Arabidopsis thaliana UBA1B (UBP1-associated proteins 1B)

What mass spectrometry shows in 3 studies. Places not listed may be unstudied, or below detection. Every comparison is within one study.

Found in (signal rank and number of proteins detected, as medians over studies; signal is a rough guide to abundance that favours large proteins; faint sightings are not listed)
- whole plant	no. 4900 of 10000 (1 study)

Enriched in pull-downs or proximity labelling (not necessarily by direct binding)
- anti-GFP pull-downs from nuclear extracts of induced inflorescences of Arabidopsis thaliana pSPL:SPL-GFP pAP1:AP1-GR ap1 cal plants at 9 days after induction vs nuclear extracts of induced inflorescences of Arabidopsis thaliana pSPL:SPL-GFP pAP1:AP1-GR ap1 cal plants at 9 days after induction | SPL-GFP anti-GFP pull-down vs input | 100x (n=4)

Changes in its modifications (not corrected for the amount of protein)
- S69 and/or S71 phosphorylation (Q9SHZ5): Arabidopsis thaliana suspension cell cultures | phosphate vs phosphite | 4.8x lower (n=3)